# MIPS4, Inositol-3-phosphate synthase, Glycine max

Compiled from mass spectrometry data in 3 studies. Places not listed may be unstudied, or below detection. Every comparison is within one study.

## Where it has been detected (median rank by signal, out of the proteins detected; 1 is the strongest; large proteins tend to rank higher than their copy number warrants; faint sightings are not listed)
• leaf (Glycine max with Tetranychus urticae) | #310 of 840 (1 study)
• leaf | #550 of 1800 (3 studies, 280 to 920)

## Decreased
• first trifoliate leaves of soybean (Williams 82) seedlings grown hydroponically; low phosphate vs high phosphate: 1.8x (n=3)